APZ42_016948 Polyprenol reductase in Daphnia magna

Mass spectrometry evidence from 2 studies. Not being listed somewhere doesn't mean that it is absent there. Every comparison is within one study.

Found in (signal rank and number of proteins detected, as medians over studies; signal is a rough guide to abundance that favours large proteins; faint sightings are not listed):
- gut	rank 780 of 5000 (1 study)
- whole body	rank 1200 of 4400 (1 study)
- whole organism	rank 1100 of 2300 (1 study)